TMEM87B (Transmembrane protein 87B), Homo sapiens

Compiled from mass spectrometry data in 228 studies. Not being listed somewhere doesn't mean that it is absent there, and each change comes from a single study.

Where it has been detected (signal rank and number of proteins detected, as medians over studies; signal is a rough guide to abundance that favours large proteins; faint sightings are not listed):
- colon goblet cells	no. 1600 of 6800 (1 study)
- exocrine pancreas parenchyma	no. 1600 of 5900 (1 study)
- fibroblasts	no. 1700 of 5700 (4 studies, 700 to 4400)
- prostate tumor orthograft (Homo sapiens with Mus musculus)	no. 1300 of 3000 (1 study)
- pancreatic stroma	no. 1700 of 5300 (1 study)
- fibroblasts (Homo sapiens with Human betaherpesvirus 5)	no. 2300 of 6900 (1 study)
- 3D bone model	no. 1700 of 3300 (1 study)
- skin fibroblasts	no. 2000 of 4500 (3 studies, 700 to 2700)
- articular chondrocytes	no. 2600 of 7200 (1 study)
- monocyte-derived macrophages	no. 2300 of 5700 (3 studies, 1800 to 3100)
- cytotrophoblast progenitor cells	no. 1600 of 2900 (1 study)
- prostate cancer organoids	no. 2600 of 7100 (1 study)
- intestinal organoid monolayers (Homo sapiens with microbial community)	no. 2500 of 6300 (1 study)
- pancreas	no. 2300 of 5500 (2 studies, 1200 to 3400)
- colorectal cancer organoids	no. 2500 of 6400 (1 study)
- THP-1 macrophages	no. 2400 of 5600 (4 studies, 2200 to 3200)
- colon organoids	no. 2800 of 7500 (1 study)
- mesenchymal stem cells	no. 1900 of 3300 (3 studies, 1800 to 3500)
- SK-MEL-28 cells	no. 2800 of 7000 (2 studies, 920 to 4700)
- hepatic stellate cells	no. 2700 of 6400 (1 study)
- blood	no. 2000 of 3400 (1 study)
- microglia	no. 2900 of 7200 (1 study)
- meibomian gland carcinoma cells	no. 2100 of 3800 (1 study)
- foreskin fibroblasts	no. 3000 of 7200 (1 study)
- MelJuSo cells	no. 2900 of 6700 (1 study)
- T47D cells	no. 3000 of 6900 (1 study)
- HPAF-II cells	no. 2500 of 4900 (1 study)
- peripheral blood mononuclear cells	no. 3000 of 6600 (1 study)
- platelets	no. 2200 of 3800 (2 studies, 1800 to 2700)
- colorectal tumor	no. 3700 of 10000 (1 study)
- coronary artery smooth muscle cells	no. 2300 of 4000 (1 study)
- jejunal enterocytes	no. 3000 of 6200 (1 study)
- KM12C cells	no. 3100 of 6800 (1 study)
- OVCAR-3 cells	no. 3600 of 8700 (2 studies, 3400 to 3700)
- GAMG cells	no. 3200 of 7000 (2 studies, 1800 to 4600)
- Tig120 fibroblasts	no. 2300 of 3500 (1 study)
- granulosa cells	no. 2600 of 4600 (1 study)
- patient-derived tumoroids	no. 3200 of 6600 (1 study)
- DAOY cells	no. 3300 of 7000 (1 study)
- SW1990 cells	no. 3300 of 7000 (1 study)
- iPSC-derived macrophages	no. 3300 of 7200 (2 studies, 2900 to 3700)
- ovarian tumor	no. 3800 of 8900 (1 study)
- dental pulp stem cells	no. 2600 of 4400 (1 study)
- craniopharyngioma	no. 2900 of 5300 (1 study)
- OV231 cells	no. 3400 of 7200 (1 study)
- iPSC-derived cardioids	no. 2700 of 4600 (1 study)
- trophoblast stem cells	no. 2700 of 4400 (1 study)
- MDA-MB-468 cells	no. 4300 of 11000 (1 study)
- metastatic pancreatic ductal adenocarcinoma tumor	no. 3400 of 7000 (1 study)
- colon mucosa	no. 2900 of 4900 (1 study)
- HFFF-TERT fibroblasts (Homo sapiens with Vaccinia virus)	no. 3200 of 5800 (1 study)
- MCF7 cells	no. 3500 of 7100 (8 studies, middle half 2700 to 5000)
- SW1463 cells	no. 3900 of 8600 (1 study)
- placenta barrier model	no. 3500 of 7000 (1 study)
- MRC-5 cells	no. 3200 of 5900 (1 study)
- valve interstitial cells	no. 3700 of 7600 (1 study)
- MRC-5 cells (Homo sapiens with Simian adenovirus Y25 with Severe acute respiratory syndrome coronavirus 2)	no. 3300 of 5900 (1 study)
- SW480 cells	no. 3800 of 7900 (5 studies, 2900 to 5400)
- THP-1 macrophages (Homo sapiens with Vaccinia virus)	no. 3600 of 7200 (1 study)
- head and neck squamous cell carcinoma tumor	no. 4100 of 9200 (1 study)
- induced hepatocytes	no. 3300 of 5900 (1 study)
- lentoid bodies	no. 4000 of 8700 (1 study)
- HUVEC	no. 3500 of 6500 (3 studies, 2900 to 5900)
- HFFF-TERT fibroblasts	no. 3300 of 5700 (1 study)
- bile duct	no. 3000 of 4600 (1 study)
- SU.86.86 cells	no. 3900 of 7900 (1 study)
- AsPC-1 cells	no. 3700 of 6700 (1 study)
- KM12SM cells	no. 3700 of 6700 (1 study)
- Panc-1 cells	no. 3700 of 6600 (5 studies, 2300 to 5000)
- dermal fibroblasts	no. 3600 of 6100 (4 studies, 2400 to 4200)
- HCCLM3 cells	no. 3500 of 5800 (1 study)
- RCC4 cells	no. 3700 of 6300 (1 study)
- gastric cancer cell lines	no. 4000 of 7500 (1 study)
- A673 cells	no. 3700 of 6300 (1 study)
- jejunal mucosa	no. 3700 of 6400 (1 study)
- BT-549 cells	no. 3900 of 7000 (1 study)
- sperm	no. 3800 of 6800 (2 studies, 3100 to 4500)
- liver sinusoidal endothelial cells	no. 3800 of 6800 (1 study)
- PC-3 cells	no. 4000 of 7500 (2 studies, 3000 to 5100)
- BJ-5ta cells	no. 3700 of 6400 (1 study)
- Caco-2 cells	no. 3400 of 5200 (1 study)
- cholangiocytes	no. 4000 of 7500 (1 study)
- CD4+ CAR-T cells	no. 3300 of 5100 (1 study)
- transplanted colon organoids	no. 3200 of 4700 (1 study)
- BT40 cells	no. 3200 of 4600 (1 study)
- ARPE-19 cells	no. 4300 of 8300 (1 study)
- 22Rv1 cells	no. 4100 of 7300 (1 study)
- LM2 cells	no. 4200 of 7400 (1 study)
- urothelial cells	no. 4200 of 7500 (1 study)
- U2OS cells	no. 4300 of 7700 (4 studies, 2900 to 5200)
- IMR-90 cells	no. 4200 of 7500 (1 study)
- A-498 cells	no. 4200 of 7400 (1 study)
- enteroids	no. 3900 of 6300 (1 study)
- pancreatic tumor	no. 4500 of 8200 (2 studies, 4000 to 4900)
- MFM223 and MDA-MB-231 cells	no. 4100 of 6900 (1 study)
- SCaBER cells	no. 3600 of 5400 (1 study)
- HT-1080 cells	no. 4700 of 8900 (1 study)
- blood outgrowth endothelial cells	no. 4500 of 8300 (1 study)
- A549 cells	no. 4200 of 7200 (9 studies, middle half 3800 to 4900)
- SNU-C5 cells	no. 4500 of 8000 (1 study)
- adrenal gland	no. 4000 of 6300 (1 study)
- organotypic epidermis	no. 4100 of 6700 (1 study)
- OE33 cells	no. 3700 of 5500 (1 study)
- KM12L4a cells	no. 3800 of 5600 (1 study)
- iPSC-derived cardiomyocytes	no. 4700 of 8800 (2 studies, 3500 to 5900)
- SNU-C5 cells (Homo sapiens with Escherichia coli)	no. 4800 of 9100 (1 study)
- liver endothelial cells	no. 4600 of 8400 (1 study)
- MIA PaCa-2 cells	no. 4200 of 6800 (3 studies, 4000 to 4400)
- urothelial cells (Homo sapiens with BK polyomavirus)	no. 4400 of 7500 (1 study)
- PEO1 cells	no. 4000 of 6300 (1 study)
- HFFF2 cells	no. 4200 of 6700 (1 study)
- HEL cells	no. 3800 of 5500 (1 study)
- MDA-MB-231 cells	no. 4600 of 8200 (6 studies, 3200 to 6500)
- KG-1 cells	no. 4000 of 6000 (1 study)
- renal proximal tubular epithelial cells (Homo sapiens with BK polyomavirus)	no. 4200 of 6400 (1 study)
- jejunal enteroids	no. 4300 of 6700 (1 study)
- AML cells	no. 4000 of 6000 (1 study)
- NCI-H1568 cells	no. 4400 of 7200 (1 study)
- bone marrow mesenchymal stromal cells	no. 4000 of 5800 (1 study)
- HepG2 cells	no. 4500 of 7300 (8 studies, middle half 2800 to 4800)
- lung tumor	no. 4400 of 6800 (2 studies, 4100 to 4600)
- renal proximal tubular epithelial cells	no. 4200 of 6400 (1 study)
- SH-SY5Y cells	no. 5100 of 9000 (2 studies, 4900 to 5200)
- MM.1S cells	no. 4200 of 6200 (2 studies, 3700 to 4700)
- pancreatic cancer cells	no. 4200 of 6300 (1 study)
- kidney tubular epithelial cells	no. 5100 of 9200 (1 study)
- Merkel cell carcinoma xenograft tumor (Homo sapiens with Mus musculus)	no. 5500 of 11000 (1 study)
- LNCaP AI cells	no. 4400 of 6700 (1 study)
- OVCAR-8 cells	no. 4200 of 6000 (1 study)
- lung	no. 4800 of 7800 (2 studies, 3000 to 6600)
- LS1034 cells	no. 4800 of 7900 (1 study)
- Huh7 cells	no. 4600 of 7300 (4 studies, 1700 to 7200)
- Ewing sarcoma cells	no. 4700 of 7300 (1 study)
- cervical squamous cell carcinoma cells	no. 4400 of 6300 (1 study)
- U-87 MG cells	no. 4900 of 7900 (2 studies, 4300 to 5600)
- HEK293 cells	no. 5200 of 8900 (3 studies, 3900 to 5900)
- DLD-1 cells	no. 5400 of 9300 (2 studies, 5300 to 5500)
- SW620 cells	no. 4800 of 7200 (2 studies, 4200 to 5400)
- GP2d cells	no. 4700 of 6700 (1 study)
- H441 cells	no. 5000 of 7700 (2 studies, 4900 to 5100)
- kidney endothelial cells	no. 5300 of 8500 (1 study)
- HCT116 cells	no. 5500 of 9100 (2 studies, 3700 to 7300)
- MCF7 and T47D cells	no. 5000 of 7400 (1 study)
- K562 cells	no. 5200 of 8200 (3 studies, 4500 to 5700)
- aortic endothelial cells	no. 5400 of 8600 (1 study)
- embryonic stem cells	no. 5500 of 9000 (1 study)
- hTERT RPE-1 cells	no. 4900 of 7100 (1 study)
- prostate cancer cells	no. 5800 of 9600 (1 study)
- RKO cells	no. 5100 of 7300 (1 study)
- LS180 cells	no. 6200 of 11000 (1 study)
- cardiac endothelial cells	no. 5500 of 8400 (1 study)
- brain endothelial cells	no. 5600 of 8500 (1 study)
- cultured cancer cells	no. 5500 of 8300 (1 study)
- lung endothelial cells	no. 5600 of 8500 (1 study)
- HaCaT cells	no. 5700 of 9000 (2 studies, 5600 to 5900)
- A431 cells	no. 5400 of 7900 (1 study)
- A549 cells (Homo sapiens with Influenza A virus)	no. 5900 of 8800 (2 studies)
- COR-L24 cells	no. 5800 of 8500 (1 study)
- induced pluripotent stem cells	no. 6600 of 9600 (1 study)
- embryoid bodies	no. 6600 of 9500 (1 study)
- 1321N1 cells	no. 7100 of 11000 (1 study)

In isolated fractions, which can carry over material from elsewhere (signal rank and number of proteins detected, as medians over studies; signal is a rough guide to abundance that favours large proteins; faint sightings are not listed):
- ARPE-19 cells, late endosomes	no. 560 of 2400 (1 study)
- A549 cells, late endosomes (Homo sapiens with Influenza A virus)	no. 1200 of 7200 (1 study)
- fibroblasts, organelles	no. 1800 of 6700 (1 study)
- fibroblasts, organelles (Homo sapiens with Murine respirovirus)	no. 1900 of 6700 (1 study)

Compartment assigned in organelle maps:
- cytoplasm (UniProt gives Golgi)	MRC-5 cells, fibroblasts
- Golgi apparatus, including endosome and lysosome	HCC827 cells, MCF7 cells, NCI-H322 cells, U251 cells

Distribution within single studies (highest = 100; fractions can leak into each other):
- thyroid cancer cells 100, pleura cancer cell lines 87, pancreas cancer cell lines 78, central nervous system cancer cell lines 70, down to haematopoietic and lymphoid cancer cell lines 33
- MCF7 cells 100, SK-BR-3 cells 85, LCC2 cells 84, HCC70 cells 79, down to HCC1569 cells 39
- BT-20 cells 100, MCF7 cells 92, HCC1419 cells 80, HCC38 cells 73, down to CAL-51 cells 46
- MDA-MB-468 cells 100, SUM185PE cells 74, MDA-MB-231 cells 72, MDA-MB-453 cells 68, down to HCC1937 cells 44
- foreskin fibroblasts 100, induced pluripotent stem cells 13, embryoid bodies 11
- foreskin fibroblasts 100, embryoid bodies 45, embryonic stem cells 44
- foreskin fibroblasts 100, embryoid bodies 55, embryonic stem cells 30
- G-361 cells 100, SK-MEL-3 cells 96, RPMI-7951 cells 80, SK-MEL-1 cells 66, down to A375 cells 16
- COG-LL-394h cells 100, NALL-1 cells 96, TMD5 cells 90, MN-60 cells 87, down to MOLT-3 cells 28
- SU.86.86 cells 100, COR-L24 cells 39, TT cells 21, KYSE-270 cells 8
- Caco-2 cells membranes 100, SK-BR-3 cells membranes 45, PNT2 cells membranes 34
- SK-N-AS cells 100, CAL-33 cells 91, Jurkat cells 16, HEK293T cells 7
- SW1990 cells 100, AsPC-1 cells 76, PANC-1 cells 56, MIA PaCa-2 cells 45, down to Panc 10.05 cells 26
- fractions of MDA-MB-231 cells: motile vesicles 100, large extracellular vesicles 70, blebbisomes 57, small extracellular vesicles 30

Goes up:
- TGS1 knockdown vs control shRNA — human acute myeloid leukaemia cells — 1.7x (n=3)
- LPS (24 h) vs untreated — differentiated polarized monolayers of human ARPE-19 cells — 1.5x (n=3)
- differentiated cells vs stem cells — differentiated epithelial cells of human colon organoids grown in vitro vs stem cells of human colon organoids grown in vitro — 1.6x (n=3)
- 1% O2 vs 20% O2 for 7 days — primary human coronary artery endothelial cells cultured for 7 days — 2.6x (n=5)
- FBL knockdown vs scrambled control, 96 h — cultured human cells — 1.4x (n=3)
- embryoid body differentiation vs undifferentiated stem cells — embryoid bodies differentiated from human HS980 embryonic stem cells vs human HS980 embryonic stem cells — 1.8x (n=3)
- auxin-induced UPF1 depletion (24 h) vs DMSO — human HCT116 cells with auxin-inducible degron-tagged UPF1 — 1.7x (n=4)
- ATP5F1B knockout vs wild type — human HEK293 cells — 1.7x (n=3)
- SDHA knockout vs control — human HEK293 cells — 2.4x (n=3)
- vaccinia virus infection (18 h) vs mock — human HFFF-TERT fibroblasts, cell-surface glycoprotein enrichment — 8.7x (n=2)
- Torin2 (24 h) vs DMSO — human HMC3 microglial cells — 2x (n=3)
- miR-940 overexpression vs control pre-miR transfection — human HT-1080 fibrosarcoma cells — 2.1x (n=4)
- 10 µM DUBTAC A1 (48 h) vs DMSO — human Huh7 cells — 1.6x (n=3)
- induced hepatocytes vs iPSCs, both control — induced hepatocytes differentiated from human iPSCs in culture vs human induced pluripotent stem cells — 2.2x (n=5)
- iPSC-derived endothelial cells (day 21) vs undifferentiated iPSCs — human iPSC-derived endothelial cells vs human induced pluripotent stem cells — 8.7x (n=3)
- day 17 of differentiation vs day 0 — human induced pluripotent stem cells differentiated into keratinocytes in culture — 4.6x (n=5)
- day 4 of differentiation vs day 0 iPSCs — human Ff-I01 iPSCs differentiated into hepatocyte-like cells in 2D culture — 3.6x (n=2)
- day 7 of differentiation vs day 0 iPSCs — human Ff-I01 iPSCs differentiated into hepatocyte-like cells in 2D culture — 2.4x (n=3)
- day 9 of differentiation vs day 0 iPSCs — human Ff-I01 iPSCs differentiated into hepatocyte-like cells in 2D culture — 2.1x (n=3)
- day 11 of differentiation vs day 0 iPSCs — human Ff-I01 iPSCs differentiated into hepatocyte-like cells in 2D culture — 2.5x (n=3); this study has 3 more such comparisons
- ATP6V1E1 knockdown vs non-targeting control — lysosomes isolated by Lyso-IP from human K562 CRISPRi cells (total lysosomal extract) — 3.2x (n=3)
- 10 nM R1881 vs ethanol vehicle — human LNCaP cells grown in charcoal-stripped serum medium — 2.1x (n=3)
- 3T3-L1A-derived extracellular vesicles (2 µg/ml, 48 h) vs untreated — human MCF-7 breast cancer cells — 3.1x (n=9)
- radioresistant vs parental (radiosensitive) — human MDA-MB-231 triple-negative breast cancer cells — 1.9x (n=3)
- ZNF217 knockout vs wild type — human RC-K8 lymphoma cell clones — 1.3x (n=4)
- palbociclib 6 days vs 2 days — human RPE1 cells arrested in G1 with palbociclib — 1.4x (n=3)
- FT671 vs DMSO, undifferentiated — human SH-SY5Y neuroblastoma cells — 2x (n=3)
- retinoic acid in 10% FBS for 6 days vs undifferentiated — human SH-SY5Y neuroblastoma cells — 3.5x (n=3)
- retinoic acid then retinoic acid plus TPA in 10% FBS for 6 days vs undifferentiated — human SH-SY5Y neuroblastoma cells — 4.2x (n=3)
- differentiation for 10 days vs undifferentiated, wild type — human SH-SY5Y neuroblastoma cells — 2.2x (n=3)
- PMA-differentiated M0 macrophages vs undifferentiated THP-1 monocytes — PMA-differentiated human THP-1 macrophages vs human THP-1 cells — 8.4x (n=3)
- chloroquine vs untreated, both in MAP1LC3B knockout — small extracellular vesicles from human triple-negative breast cancer cells — 1.5x (n=2)
- 2% DMSO vs N2B27 medium without DMSO — human naive pluripotent stem cells differentiated in 2D culture toward trophectoderm — 2.4x
- prostratin vs untreated — human U1 promonocytic cells latently infected with HIV-1 — 1.5x (n=3)
- 100 mM ethanol for 48 h vs untreated — human VL-17A cells (HepG2 derivative overexpressing alcohol dehydrogenase and CYP2E1) — 1.5x (n=5)

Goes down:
- 14 days of differentiation (PBS) vs undifferentiated — human neural stem cells differentiated in culture for 14 days vs human neural stem cells in culture — quantified only in undifferentiated (n=3)
- doxycycline-induced EWSR1-FLI1 knockdown vs untreated — human EW-7 Ewing sarcoma cells with doxycycline-inducible EWSR1-FLI1 shRNA — 1.9x (n=3)
- gefitinib-resistant HCC827/GR vs parental HCC827 — human HCC827 lung adenocarcinoma cells — 1.6x (n=3)
- BRG1 knockout after 8 months vs early time point — human HCT116 colorectal cancer cells — 1.3x (n=2)
- chronic heat stress 39 °C for 1 day vs 37 °C, wild type — human HEK293T cells — 3.2x (n=3)
- NCGC-6782 (1 µM, 24 h) vs DMSO — human HT-1080 cells — 2x (n=4)
- iPSC 201B7 vs parental dermal fibroblasts — human induced pluripotent stem cells 201B7 vs human dermal fibroblasts HDF1388 in culture — 4.2x (n=3)
- passage 0 vs day 17 of differentiation — human induced pluripotent stem cells differentiated into keratinocytes in culture — 2.3x (n=5)
- differentiation day 2 (48 h) vs proliferating myoblasts (day -1) — immortalized human KM155C25 skeletal muscle satellite cells — 1.4x (n=3)
- differentiation day 3 (72 h) vs proliferating myoblasts (day -1) — immortalized human KM155C25 skeletal muscle satellite cells — 1.7x (n=3)
- differentiation day 4 (96 h) vs proliferating myoblasts (day -1) — immortalized human KM155C25 skeletal muscle satellite cells — 1.8x (n=3)
- large cell neuroendocrine carcinoma vs adenocarcinoma — early-stage non-small cell lung cancer tumours — 1.4x (n=10)
- ALKAL2 with lorlatinib vs ALKAL2 alone, 24 h — human NB1 neuroblastoma cells — 1.7x (n=2)
- sotorasib (3 days) vs DMSO — human pancreatic ductal adenocarcinoma cells — 1.5x (n=3)
- differentiated vs undifferentiated, wild type — human SH-SY5Y neuroblastoma cells — quantified only in Undiff WT (n=3)
- 10-fold excess cysteine vs complete medium (24 h) — human SKBR3 cells — 1.8x (n=3)
- MVA infection (12 h) vs mock-infected (12 h) — PMA-differentiated human THP-1 macrophages — 1.4x (n=2)
- MVA infection with cytosine arabinoside (12 h) vs mock-infected (12 h) — PMA-differentiated human THP-1 macrophages — 1.5x (n=2)
- heat-inactivated MVA (12 h) vs mock-infected (12 h) — PMA-differentiated human THP-1 macrophages — 1.3x (n=2)
- reconditioning with whole blood vs decellularized — tissue-engineered human veins — 1.4x (n=15)

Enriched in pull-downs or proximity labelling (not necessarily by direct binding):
- mEGFP-SEC22B pull-down vs mEGFP alone pull-down — GFP-Trap pull-downs from lentivirally transduced human HUVECs — quantified only in SEC22B-GFP (n=3)

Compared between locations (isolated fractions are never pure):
- late vs early endosomes, infected without amphotericin B — Homo sapiens A549 cells — 2.6x higher (n=3)
- blood outgrowth endothelial cells vs umbilical vein endothelial cells, both untreated — Homo sapiens — 2x higher (n=3)
- membrane/organelle fraction vs cytosol, resting cells — Homo sapiens CD4+ T cells — 2.3x higher (n=3)
- fibroblasts vs iPSCs — Homo sapiens — 7.5x higher (n=3)
- foreskin fibroblasts vs H9 embryonic stem cells — Homo sapiens — 2.3x higher (n=3)
- foreskin fibroblasts vs HS980 embryonic stem cells — Homo sapiens — 3.2x higher (n=3)
- MoVes vs small EVs — extracellular vesicles from human MDA-MB-231 breast cancer cells — 3.4x higher (n=3)

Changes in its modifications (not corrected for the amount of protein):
- S469 phosphorylation (Q96K49): differentiated adipocytes (solvent) vs preadipocytes — differentiated human SGBS adipocytes at day 12 vs human SGBS preadipocytes — 2.7x higher (n=4)
- S494 phosphorylation (Q96K49): vvDD-IL2 vaccinia virus infection vs mock — human PANC-1 pancreatic carcinoma cells — 1.4x higher (n=4)
- S496 phosphorylation (Q96K49): vvDD-IL2 vaccinia virus infection vs mock — human PANC-1 pancreatic carcinoma cells — 1.5x higher (n=4)
- S505 phosphorylation (Q96K49): vvDD-IL2 vaccinia virus infection vs mock — human PANC-1 pancreatic carcinoma cells — 1.5x higher (n=4)
- S534 phosphorylation (Q96K49): 2 µM rosiglitazone vs solvent control — differentiated human SGBS adipocytes at day 12 — quantified only in rosiglitazone (n=4)
- S534 phosphorylation (Q96K49): 10 µM ALGERNON (72 h) vs untreated — human U251 glioblastoma cells — 1.6x lower (n=4)